== Haptoglobin (HP), Homo sapiens (entries 1 to 207 of 414) ==

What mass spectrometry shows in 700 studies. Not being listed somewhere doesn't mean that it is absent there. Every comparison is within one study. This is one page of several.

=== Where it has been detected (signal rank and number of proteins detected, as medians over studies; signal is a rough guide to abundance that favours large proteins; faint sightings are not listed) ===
- surgical drain fluid — no. 6 of 1700 (1 study)
- intestine — no. 7 of 2200 (1 study)
- nasal secretions — no. 6 of 1400 (1 study)
- gingival crevicular fluid — no. 6 of 880 (1 study)
- liver spheroids — no. 12 of 3700 (2 studies, 8 to 17)
- mural thrombus — no. 9 of 1700 (1 study)
- blood plasma (Homo sapiens with Severe acute respiratory syndrome coronavirus 2) — no. 4 of 290 (1 study)
- pleura — no. 19 of 5500 (1 study)
- skull — no. 20 of 4200 (2 studies, 6 to 35)
- bronchoalveolar lavage fluid (Homo sapiens with Severe acute respiratory syndrome coronavirus 2) — no. 9 of 720 (1 study)
- thoracic aorta — no. 28 of 6800 (1 study)
- meninges — no. 18 of 2800 (2 studies, 17 to 19)
- follicular fluid — no. 8 of 590 (2 studies, 8 to 9)
- bronchoalveolar lavage fluid — no. 16 of 1800 (5 studies, 12 to 180)
- bile — no. 17 of 2000 (2 studies, 14 to 20)
- blood plasma — no. 7 of 310 (78 studies, middle half 4 to 12)
- wound fluid — no. 11 of 750 (1 study)
- metastatic pancreatic ductal adenocarcinoma tumor — no. 36 of 7000 (1 study)
- blood serum — no. 8 of 320 (34 studies, middle half 5 to 10)
- dermal interstitial fluid — no. 14 of 900 (1 study)
- aortic valve — no. 30 of 3800 (1 study)
- platelet-rich fibrin — no. 7 of 180 (1 study)
- ovarian carcinoma — no. 35 of 4400 (1 study)
- colon submucosa/wall — no. 30 of 3000 (1 study)
- subcutaneous adipose tissue — no. 35 of 3900 (3 studies, 28 to 200)
- liver metastasis — no. 47 of 7000 (1 study)
- lymph — no. 9 of 250 (1 study)
- uterine fluid — no. 30 of 2400 (1 study)
- metastatic tumor — no. 28 of 2100 (1 study)
- skull bone marrow — no. 41 of 4300 (1 study)
- cerebrospinal fluid (Homo sapiens with Streptococcus pneumoniae) — no. 8 of 160 (1 study)
- ovarian tumor — no. 54 of 7300 (3 studies, 31 to 73)
- pelvis — no. 47 of 5400 (1 study)
- lymph node perfusate — no. 25 of 1500 (1 study)
- seroma fluid — no. 10 of 210 (1 study)
- gingival crevicular fluid (Homo sapiens with microbial community) — no. 35 of 2500 (1 study)
- vertebra — no. 54 of 5700 (1 study)
- thrombus — no. 31 of 1800 (2 studies, 17 to 45)
- sonicate fluid — no. 32 of 1900 (2 studies, 7 to 57)
- kidney perfusate — no. 14 of 310 (1 study)
- colon mucosa — no. 48 of 3700 (4 studies, 34 to 65)
- tear fluid — no. 38 of 2100 (8 studies, middle half 34 to 58)
- femoral artery — no. 51 of 3600 (1 study)
- visceral adipose tissue — no. 41 of 2400 (2 studies, 39 to 43)
- ovary — no. 42 of 2300 (1 study)
- cerebrospinal fluid — no. 23 of 650 (33 studies, middle half 17 to 32)
- liver perfusate — no. 12 of 170 (1 study)
- dental pulp — no. 28 of 870 (1 study)
- sural nerve — no. 29 of 920 (1 study)
- urinary bladder — no. 66 of 4600 (1 study)
- breast — no. 47 of 2300 (6 studies, 20 to 120)
- tear fluid and conjunctival cells — no. 33 of 1100 (1 study)
- pancreatic tumor — no. 72 of 5100 (4 studies, 25 to 240)
- melanoma — no. 79 of 6100 (2 studies, 75 to 83)
- tonsil — no. 48 of 2200 (1 study)
- exhaled breath condensate — no. 17 of 270 (1 study)
- pancreatic tumor stroma — no. 46 of 1900 (1 study)
- abdominal aorta — no. 26 of 600 (1 study)
- articular cartilage — no. 66 of 3800 (2 studies, 37 to 95)
- ocular surface — no. 44 of 1600 (1 study)
- lung tumor — no. 80 of 4700 (5 studies, 53 to 1400)
- medulloblastoma tumor — no. 110 of 8300 (1 study)
- vitreous humor — no. 28 of 600 (4 studies, 14 to 80)
- blood neutrophils — no. 65 of 3100 (9 studies, middle half 55 to 87)
- tumor interstitial fluid — no. 44 of 1400 (2 studies, 27 to 60)
- vertebral bone marrow — no. 33 of 760 (1 study)
- synovial fluid — no. 19 of 250 (2 studies, 8 to 30)
- exhaled breath condensate (Homo sapiens with Mycobacterium tuberculosis) — no. 19 of 240 (1 study)
- right atrium — no. 90 of 5200 (2 studies, 72 to 110)
- paraganglioma — no. 74 of 3500 (1 study)
- thyroid — no. 58 of 1900 (3 studies, 36 to 190)
- vertebra bone marrow — no. 100 of 5400 (1 study)
- sputum — no. 37 of 740 (4 studies, 8 to 80)
- lung — no. 74 of 2900 (10 studies, middle half 27 to 160)
- synovial membrane — no. 120 of 7000 (1 study)
- ileum — no. 83 of 3500 (1 study)
- carotid artery — no. 49 of 1200 (2 studies, 32 to 66)
- left atrium — no. 100 of 5300 (1 study)
- anterior lens capsule — no. 110 of 5500 (1 study)
- neutrophils — no. 83 of 2900 (3 studies, 47 to 110)
- colon — no. 100 of 4400 (7 studies, 27 to 460)
- nasal mucosa — no. 79 of 2400 (2 studies, 62 to 96)
- mitral valve — no. 70 of 1900 (2 studies, 36 to 100)
- infrarenal aorta — no. 79 of 2300 (1 study)
- aqueous humor — no. 44 of 700 (7 studies, 20 to 65)
- dermis — no. 70 of 1800 (2 studies, 38 to 100)
- prostate — no. 86 of 2500 (5 studies, 47 to 1200)
- colorectal tumor — no. 120 of 5100 (4 studies, 53 to 180)
- oral squamous cell carcinoma — no. 120 of 4600 (1 study)
- skin — no. 80 of 1900 (16 studies, middle half 50 to 110)
- medulloblastoma — no. 160 of 7700 (2 studies, 96 to 230)
- carotid atherosclerotic plaque — no. 75 of 1600 (1 study)
- lung adenocarcinoma — no. 130 of 4800 (2 studies, 32 to 230)
- trigeminal ganglion — no. 91 of 2300 (1 study)
- motor cortex — no. 110 of 3000 (1 study)
- appendix — no. 88 of 2000 (1 study)
- saliva — no. 46 of 530 (16 studies, middle half 37 to 82)
- head and neck squamous cell carcinoma tumor — no. 190 of 9200 (1 study)
- epithelium overlying fibroblastic foci — no. 100 of 2500 (1 study)
- pelvis bone marrow — no. 160 of 5500 (1 study)
- liver — no. 150 of 4700 (21 studies, middle half 92 to 250)
- vertebral bone — no. 42 of 360 (1 study)
- kidney tubulointerstitium — no. 190 of 6800 (1 study)
- adrenal gland — no. 190 of 6300 (3 studies, 130 to 400)
- blood — no. 62 of 640 (2 studies, 18 to 100)
- upper respiratory tract swabs (Homo sapiens with Severe acute respiratory syndrome coronavirus 2) — no. 85 of 1200 (1 study)
- tumor — no. 190 of 6200 (1 study)
- anus — no. 130 of 2600 (1 study)
- dorsolateral prefrontal cortex — no. 130 of 2800 (1 study)
- cervix — no. 55 of 460 (1 study)
- mammary gland — no. 83 of 950 (1 study)
- mature scar — no. 100 of 1400 (1 study)
- left atrial appendage — no. 130 of 2200 (1 study)
- coronary artery — no. 81 of 880 (1 study)
- pancreatic neuroendocrine neoplasm — no. 230 of 7000 (1 study)
- peritoneum — no. 50 of 320 (1 study)
- lymph node — no. 130 of 2000 (1 study)
- rectal cancer — no. 180 of 4000 (1 study)
- pancreatic stroma — no. 130 of 2000 (1 study)
- saliva (microbial community with Homo sapiens) — no. 110 of 1200 (2 studies, 59 to 150)
- dental plaque (microbial community with Homo sapiens) — no. 150 of 2500 (1 study)
- esophagus — no. 180 of 3400 (5 studies, 16 to 650)
- olfactory bulb — no. 180 of 3300 (1 study)
- gastric tumor stroma — no. 120 of 1500 (1 study)
- glioblastoma — no. 140 of 2000 (4 studies, 49 to 310)
- kidney stone — no. 66 of 400 (1 study)
- vagina (microbial community with Homo sapiens) — no. 76 of 520 (1 study)
- right ventricle myocardium — no. 170 of 2600 (1 study)
- breast tumor — no. 220 of 4100 (5 studies, 100 to 860)
- urine — no. 98 of 780 (14 studies, middle half 31 to 140)
- breast milk — no. 75 of 460 (1 study)
- seminal vesicle — no. 150 of 1800 (1 study)
- primary hepatocytes — no. 260 of 5400 (2 studies, 110 to 410)
- kidney — no. 180 of 2500 (9 studies, middle half 110 to 670)
- left ventricle — no. 250 of 5000 (5 studies, 120 to 570)
- fibroblastic foci — no. 160 of 2000 (2 studies, 86 to 240)
- right atrial appendage — no. 230 of 3900 (1 study)
- glomeruli — no. 130 of 1200 (4 studies, 46 to 230)
- cerebellar cortex — no. 140 of 1500 (1 study)
- pancreatic tumor epithelium — no. 210 of 3200 (1 study)
- chorionic villi — no. 110 of 770 (1 study)
- left ventricle myocardium — no. 160 of 1700 (2 studies, 150 to 170)
- heart — no. 250 of 4200 (3 studies, 130 to 570)
- jejunal mucosa — no. 320 of 6400 (1 study)
- intervertebral disc — no. 150 of 1400 (1 study)
- articular cartilage superficial zone — no. 45 of 120 (1 study)
- glomerulus — no. 160 of 1400 (5 studies, 91 to 340)
- peripheral nerve — no. 88 of 450 (1 study)
- cerebral thrombus — no. 97 of 530 (1 study)
- Burkitt lymphoma tumor — no. 300 of 4900 (1 study)
- outer annulus fibrosus — no. 170 of 1500 (1 study)
- thyroid gland — no. 280 of 4000 (3 studies, 91 to 440)
- ascending colon — no. 210 of 2300 (1 study)
- lung alveoli — no. 180 of 1700 (1 study)
- uterosacral ligament — no. 140 of 870 (1 study)
- CA1 region of hippocampus — no. 340 of 5300 (1 study)
- craniopharyngioma — no. 280 of 3600 (1 study)
- kidney cortex — no. 370 of 6200 (1 study)
- adrenal medulla — no. 230 of 2400 (1 study)
- honeycomb cyst airway — no. 280 of 3500 (1 study)
- soleus muscle — no. 330 of 4700 (2 studies, 320 to 340)
- muscle-tendon tissue — no. 270 of 3000 (1 study)
- hepatocytes — no. 300 of 3500 (7 studies, 20 to 410)
- HepaRG cells — no. 240 of 2100 (2 studies, 100 to 370)
- melanoma tumor — no. 270 of 2700 (1 study)
- heart left ventricle — no. 330 of 4000 (4 studies, 220 to 700)
- white matter — no. 300 of 3100 (4 studies, 220 to 500)
- hepatocyte spheroids — no. 310 of 3200 (3 studies, 100 to 480)
- meningioma — no. 180 of 1100 (3 studies, 160 to 290)
- cerebellum — no. 340 of 3700 (3 studies, 260 to 420)
- colorectal adenoma — no. 410 of 5200 (2 studies, 370 to 460)
- pancreas — no. 300 of 2600 (7 studies, 49 to 1700)
- intervertebral disc (Homo sapiens with Mycobacterium tuberculosis) — no. 220 of 1400 (1 study)
- skeletal muscle — no. 280 of 2100 (16 studies, middle half 220 to 390)
- high-grade glioma — no. 370 of 3500 (2 studies, 330 to 410)
- skeletal muscle fibers — no. 290 of 2200 (7 studies, 180 to 1000)
- frontal cortex — no. 400 of 3900 (4 studies, 150 to 590)
- alveoli — no. 240 of 1400 (1 study)
- occipital artery — no. 420 of 4200 (1 study)
- white blood cells — no. 300 of 2100 (2 studies, 98 to 500)
- occipital cortex — no. 410 of 3800 (1 study)
- temporal artery — no. 440 of 4200 (1 study)
- red blood cells — no. 160 of 550 (3 studies, 110 to 240)
- substantia nigra — no. 480 of 4800 (3 studies, 420 to 660)
- type 2 skeletal muscle fibers — no. 300 of 1900 (1 study)
- cerebral cortex — no. 520 of 5500 (5 studies, 370 to 590)
- type 1 skeletal muscle fibers — no. 300 of 1900 (1 study)
- bile duct — no. 370 of 2800 (2 studies, 57 to 680)
- parietal cortex — no. 430 of 3700 (1 study)
- NP/inner annulus fibrosus — no. 240 of 990 (1 study)
- cord blood plasma — no. 97 of 150 (1 study)
- myocardium — no. 440 of 2800 (1 study)
- spleen — no. 470 of 3200 (1 study)
- temporal lobe — no. 520 of 3800 (1 study)
- platelets — no. 480 of 3100 (5 studies, 110 to 1300)
- inner annulus fibrosus — no. 270 of 970 (1 study)
- liver microtissues — no. 320 of 1300 (1 study)
- perirhinal cortex — no. 620 of 4900 (1 study)
- exocrine pancreas parenchyma — no. 440 of 2500 (1 study)
- inner limiting membrane — no. 230 of 670 (1 study)
- breast lobules — no. 270 of 900 (1 study)
- nucleus pulposus — no. 260 of 830 (1 study)
- endometrium — no. 570 of 4000 (1 study)
- naive T cells — no. 670 of 5400 (1 study)
- mobilized peripheral blood CD34+ cells — no. 830 of 8300 (1 study)
- CD34+ bone marrow cells — no. 600 of 4100 (1 study)
- premotor cortex — no. 570 of 3700 (1 study)